Galactinol

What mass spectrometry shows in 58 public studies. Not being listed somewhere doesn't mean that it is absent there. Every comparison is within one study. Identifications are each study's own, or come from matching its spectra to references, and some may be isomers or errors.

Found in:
• leaf (Lactuca sativa)	3 studies
• shoot (Arabidopsis thaliana)	2 studies
• leaf (Arabidopsis thaliana)	2 studies
• embryo (Hordeum vulgare)	2 studies
• kidney (Mus musculus)	2 studies
• liver (Mus musculus)	2 studies
• edible part (Allium cepa)	1 study
• seedling (Arabidopsis thaliana)	1 study
• seedling shoots (Arabidopsis thaliana)	1 study
• inflorescence (Arabidopsis thaliana)	1 study
• root (Arabidopsis thaliana)	1 study
• cultured cells (Auxenochlorella protothecoides)	1 study
• edible part (Beta vulgaris)	1 study
• blood plasma (Bos taurus)	1 study
• uterine fluid (Bos taurus)	1 study
• hypocotyl explant (Brassica napus)	1 study
• duodenum (Canis lupus familiaris)	1 study
• ileum (Canis lupus familiaris)	1 study
• colon (Canis lupus familiaris)	1 study
• rectum (Canis lupus familiaris)	1 study
• edible part (Cicer arietinum)	1 study
• mother bulb (Corydalis yanhusuo)	1 study
• son bulb (Corydalis yanhusuo)	1 study
• whole body (Drosophila melanogaster)	1 study
• head (Drosophila melanogaster)	1 study
• fruit (Eriobotrya japonica)	1 study
• feces (Felis catus)	1 study
• PC-3 cells (Homo sapiens)	1 study
• K562 cells (Homo sapiens)	1 study
• breast milk (Homo sapiens)	1 study
• jejunum lumen (Homo sapiens)	1 study
• feces (Homo sapiens)	1 study
• intestinal lumen (Homo sapiens)	1 study
• stool (Homo sapiens)	1 study
• cerebellum (Homo sapiens)	1 study
• inferior temporal gyrus (Homo sapiens)	1 study
• rectal tumor (Homo sapiens)	1 study
• shoot (Hordeum vulgare)	1 study
• edible part (Lactuca sativa)	1 study
• seed (Lens culinaris)	1 study
• fruit (Malus domestica)	1 study
• pupa (Megachile rotundata)	1 study
• juvenile (Metacarcinus magister)	1 study
• blood plasma (Mus musculus)	1 study
• lung (Mus musculus)	1 study
• cecal contents (Mus musculus with Clostridium sporogenes)	1 study
• feces (Mus musculus with Clostridium sporogenes)	1 study
• blood serum (Mus musculus)	1 study
• urine (Mus musculus)	1 study
• cecum (Mus musculus with Escherichia coli)	1 study
• cecal contents (Mus musculus)	1 study
• cecal contents (Mus musculus with Eggerthella lenta)	1 study
• large intestine contents (Mus musculus)	1 study
• large intestine contents (Mus musculus with Eggerthella lenta)	1 study
• small intestine contents (Mus musculus)	1 study
• small intestine contents (Mus musculus with Eggerthella lenta)	1 study
• heart (Mus musculus)	1 study
• edible part (Ocimum basilicum)	1 study
• leaf (Ocimum basilicum)	1 study
• leaf (Oryza sativa)	1 study
• grain (Oryza sativa)	1 study
• whole plant (Oryza sativa)	1 study
• edible part (Phaseolus vulgaris)	1 study
• leaf (Populus tremula x Populus tremuloides)	1 study
• fruit (Prunus armeniaca)	1 study
• ovary (Solanum lycopersicum)	1 study
• seed (Solanum lycopersicum with Solanum pimpinellifolium)	1 study
• fruit (Solanum lycopersicum)	1 study
• edible part (Solanum tuberosum)	1 study
• seed (Vigna unguiculata)	1 study
• wine (Vitis vinifera)	1 study
• shoot (Zea mays)	1 study
• leaf (Zea mays)	1 study
• kernel (Zea mays)	1 study
• feces (microbial community with Canis lupus familiaris)	1 study

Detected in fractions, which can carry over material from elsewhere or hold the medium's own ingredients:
• leaf, apoplastic fluid (Arabidopsis thaliana)	1 study
• cultured cells, culture medium (Escherichia coli)	1 study
• reactor water, culture medium (microbial community)	1 study

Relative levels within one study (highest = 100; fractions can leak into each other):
• Canis lupus familiaris: ileum 100, rectum 25, colon 24, duodenum 15

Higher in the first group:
• wild-type C. difficile R20291 infection vs uninfected [cecal contents of gnotobiotic Swiss Webster mice colonized with B. thetaiotaomicron, C. sporogenes and E. coli]: 16x (n=4)
• wild-type vs toxin-deficient C. difficile R20291 infection [cecal contents of gnotobiotic Swiss Webster mice colonized with B. thetaiotaomicron, C. sporogenes and E. coli]: 13x (n=5)
• clindamycin with placebo (days 26-28) vs baseline [feces of healthy adult domestic shorthair cats]: 32x (n=8)
• clindamycin with synbiotic (days 26-28) vs baseline [feces of healthy adult domestic shorthair cats]: 25x (n=8)
• clindamycin with placebo (end of 21-day treatment) vs baseline [feces of healthy adult domestic shorthair research cats]: 62x (n=4)
• clindamycin with synbiotic (end of 21-day treatment) vs baseline [feces of healthy adult domestic shorthair research cats]: 6.5x (n=7)
• drought for 12 days vs well-watered, wild type [rosette leaves of 3-week-old Arabidopsis thaliana Col-0 (DR5 line) plants]: 4.9x (n=5)
• drought for 12 days vs well-watered, hda6 mutant [rosette leaves of 3-week-old Arabidopsis thaliana Col-0 (DR5 line) plants]: 4.4x (n=5)
• drought for 14 days vs well-watered, hda6 mutant [rosette leaves of 3-week-old Arabidopsis thaliana Col-0 (DR5 line) plants]: 9.3x (n=4)
• 2.0% PEG6000 vs no PEG6000 in wild type [leaves of in vitro cultured hybrid aspen T89 shoots]: 43x (n=5)
• 2.0% PEG6000 vs no PEG6000 in AtGolS2 line 5 [leaves of in vitro cultured hybrid aspen T89 shoots]: 15x (n=5)
• 2.0% PEG6000 vs no PEG6000 in AtGolS2 line 14 [leaves of in vitro cultured hybrid aspen T89 shoots]: 9.5x (n=5)
• 2.0% PEG6000 vs no PEG6000 in AtSRK2C line 22 [leaves of in vitro cultured hybrid aspen T89 shoots]: 26x (n=5)
• red-eye pupae vs prepupae [whole pupae of the alfalfa leafcutting bee Megachile rotundata]: 11x (n=20)
• early imbibition at 25°C (12 h) vs dry seeds [seeds of Lens culinaris cv. Anicia]: 2.3x (n=3)
• early imbibition at 30°C (8 h) vs dry seeds [seeds of Lens culinaris cv. Anicia]: 2.7x (n=3)
• nitrogen deficiency vs nitrogen sufficient, both well watered [shoots of Arabidopsis thaliana accession Col-0]: 5.2x (n=6)
• combined drought and nitrogen deficiency vs well watered nitrogen sufficient [shoots of Arabidopsis thaliana accession Col-0]: 3.5x (n=8)
• mild drought vs well watered, both nitrogen sufficient [shoots of Arabidopsis thaliana accession Bur-0]: 2.4x (n=7)
• nitrogen deficiency vs nitrogen sufficient, both well watered [shoots of Arabidopsis thaliana accession Bur-0]: 5.5x (n=7); this study has 3 more such comparisons
• maturity period vs expansion period [son bulbs of field-grown Corydalis yanhusuo]: 2.5x (n=3)

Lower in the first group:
• red LED (680 nm) vs white fluorescent light, 1 day at 300 µmol/(m2 s) [third leaf of red leaf lettuce (cv. Banchu Red Fire) seedlings grown hydroponically]: 2.4x (n=5)
• pollination vs no pollination at 2 days after anthesis, wild type [ovaries of Micro-Tom tomato plants]: 2.5x (n=6)
• procera mutant vs wild type, 2 days after anthesis, no pollination [ovaries of Micro-Tom tomato plants]: 3.9x (n=6)
• infested gallery phloem vs adjacent uninfested phloem [phloem of green ash (Fraxinus pennsylvanica) trees infested by emerald ash borer, sampled in a natural forest]: 4x (n=4)
• melanized pupae vs red-eye pupae [whole pupae of the alfalfa leafcutting bee Megachile rotundata]: 2.4x (n=20)
• germinated 24 h (30 °C, 6 h light, 110% water) vs soaked 5 h [seeds of cowpea (Vigna unguiculata)]: 21x (n=3)
• 35 °C vs 25 °C germination, both dark and 80% water [seeds of cowpea (Vigna unguiculata)]: 8.3x (n=3)
• 35 °C vs 25 °C germination, both 12 h light and 140% water [seeds of cowpea (Vigna unguiculata)]: 3.9x (n=3)
• late (24 h) vs early (12 h) imbibition at 25°C [seeds of Lens culinaris cv. Anicia]: 1.9x (n=3)

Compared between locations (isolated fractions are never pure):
• ileum vs duodenum [intestinal contents of healthy adult dogs]: 5.3x higher (n=6)
• son bulb vs mother bulb, expansion period [Corydalis yanhusuo]: 2x lower (n=3)